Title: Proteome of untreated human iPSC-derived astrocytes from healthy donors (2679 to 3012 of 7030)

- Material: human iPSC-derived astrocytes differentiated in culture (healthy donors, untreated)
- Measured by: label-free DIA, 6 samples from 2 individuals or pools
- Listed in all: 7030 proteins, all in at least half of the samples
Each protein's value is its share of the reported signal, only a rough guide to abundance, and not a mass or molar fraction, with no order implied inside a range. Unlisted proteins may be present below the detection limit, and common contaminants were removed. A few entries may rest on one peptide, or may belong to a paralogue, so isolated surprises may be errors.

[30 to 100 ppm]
- AASS
- ABCA1
- ABCF3
- ABTB3
- ACOT8
- ACSF3
- ACSL1
- AK5
- AKAP13
- AKAP8L
- ALAD
- ANO10
- AP3M2/AP3M1
- APLP2
- ARB2A
- ARHGAP28
- ARHGAP35
- ARHGDIB
- ARHGEF12
- ASCC2
- ATRAID
- AURKAIP1
- B4GALT1
- BAG3
- BAIAP2
- BBS2
- BCAP29
- BCAR1
- BIRC6
- BOLA2
- BOP1
- CAMSAP2
- CANT1
- CASP8
- CCDC22
- CDC16
- CDCP1
- CDIPT
- CDK5
- CDKN1A
- CENPV
- CEP170B
- CEP350
- CHMP3
- CHMP5
- CHPF2
- CNOT2
- CNOT3
- CNRIP1
- COG4
- COG5
- COL4A3
- COX7B
- CPSF2
- CPSF3
- CSNK2B
- CTDP1
- CTTNBP2NL
- CUL1
- CYFIP2
- DAPK3
- DBI
- DBT
- DCAKD
- DCLK1
- DCTD
- DCTN6
- DDX3Y
- DDX41
- DDX47
- DDX56
- DFFA
- DHX36
- DIS3
- DNASE1L1
- DNMBP
- DOCK1
- DOCK4
- DPCD
- DR1
- DTNB/DTNA
- DUT
- ECI2
- EDC3
- EDEM3
- EEF1E1
- EFEMP2
- EIF2B5
- EIF4E2
- ELMO2
- EMILIN1
- EML3
- ENOPH1
- EPDR1
- EPG5
- ERG28
- ERO1B/ERO1A
- ETFDH
- EXD2
- EXOC1
- EXOC2
- EXOC8
- F11R
- FAHD1
- FAM120B
- FARP1
- FBXO22
- FHL3
- FMR1
- FSTL1
- FUT8
- FZD2
- GALM
- GBP2
- GCLM
- GDF15
- GET4
- GFM2
- GGCX
- GOLGA5
- GPC4/GPC6
- GRPEL1
- GTF2F2
- H1-2
- HDGFL3
- HEG1
- HGSNAT
- HK2
- HSP90AA4P
- IDH3G
- IL6ST
- IMPACT
- IRF3
- ITCH
- ITM2C
- JPT2
- LAMTOR1
- LAMTOR2
- LARP4B
- LCMT1
- LRRFIP2
- LSM12
- LYAR
- LYPLA2
- MANF
- MAPK9
- MCU
- MICAL2
- MICU1
- MIOS
- MPI
- MRPL14
- MRPL2
- MRPL21
- MRPL23
- MRPL27
- MRPL44
- MRPL47
- MRPL55
- MRPS18B
- MRPS34
- MSH6
- MT-ATP6
- MTHFD2
- MVB12A
- MYEF2
- MYH3
- NAA25
- NAA35
- NAA50
- NAT10
- NCAM1
- NDRG3
- NDUFS5
- NECAP1
- NECTIN2
- NF1
- NIF3L1
- NIFK
- NKRF
- NMD3
- NOL9
- NPM3
- NRBP2
- NRP2
- NSA2
- NTN4
- NUDCD1
- NUDT14
- NUDT16L1
- NUDT4
- NUFIP2
- NUP107
- NUP160
- NUP50
- OTUD6B
- OXR1
- PAAF1
- PCCB
- PCOLCE
- PDLIM2
- PDPK1
- PEA15
- PELP1
- PEX11B
- PHF5A
- PHKB
- PI4K2A
- PLEKHA5
- PLGRKT
- PLPP3
- PMM1
- POGLUT3
- PPIE
- PPIF/PPIE
- PPIL1
- PPOX
- PPP1R21
- PPP1R9B
- PQBP1
- PRKAR2B
- PRKCD
- PRPF3
- PRXL2A
- PSMB9
- PTPRS
- RAB11FIP5
- RAB27B
- RAB43
- RAB4A
- RAB6B
- RABGEF1
- RABGGTA
- RAC3
- RAD18
- RAD21
- RAP1A
- RAPH1
- RBM10
- RBM15
- RBM22
- RIGI
- RIPOR1
- RPL22L1
- RPL26L1
- RPS6KA3/RPS6KA1
- RRM1
- RUFY1
- RUSF1
- SDC2
- SDF4
- SEC14L2
- SEMA5A
- SEPHS1
- SERF2
- SERPINB8
- SERPINB9
- SIGMAR1
- SLC12A4
- SLC1A5
- SLC35E1
- SLC38A2
- SLC44A1
- SLC6A8
- SMARCA4
- SMC1A
- SNX9
- SP100/SP140L
- SPATA20
- SPRYD4
- SRP19
- SRR
- STIM1
- STK4/STK3
- STX4
- STX5
- STXBP3
- SUN1
- SUN2
- SUPV3L1
- SUSD2
- SWAP70
- SYNPO
- TANC1
- TAOK1
- TAX1BP1
- TBC1D15
- TBC1D4
- TBRG4
- TCAF1
- TDRKH
- TENM4
- TGFB1
- THUMPD1
- TMCO3
- TMEM258
- TMEM33
- TMEM41B
- TNS2/TNS3/TNS1
- TOM1
- TOM1L2
- TRAPPC9
- TRIM16
- TRIM56
- TRIO
- TRIP11
- TRIP12
- TRMT112
- TSC1
- TSN
- UBE2R2
- UBE4A
- UBL5
- UBXN7
- UCHL5
- UQCRQ
- URI1
- UROD
- USP15
- VPS36
- VWA8
- WASL
- WDR12
- WDR46
- WIPI1
- WIPI2
- WNT5A
- XPO7
- XRN1
- YIPF6
- ZC3H14
- ZC3H7B
- ZNF638
- ZW10